## Candida albicans CAM1 Translation elongation factor EF1B gamma [A0A1D8PKC3]

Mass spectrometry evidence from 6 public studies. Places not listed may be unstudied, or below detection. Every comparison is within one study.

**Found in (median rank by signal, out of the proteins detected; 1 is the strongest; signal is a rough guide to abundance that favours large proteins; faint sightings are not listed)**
cultured cells: #120 of 3600 (3 studies, 110 to 190)
bone marrow-derived macrophages (Mus musculus with Candida albicans): #400 of 9300 (1 study)

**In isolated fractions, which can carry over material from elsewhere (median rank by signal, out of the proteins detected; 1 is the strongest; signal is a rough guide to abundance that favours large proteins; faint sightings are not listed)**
biofilm, extracellular vesicles: #56 of 400 (1 study)
cultured cells, mitochondria: #520 of 2000 (1 study)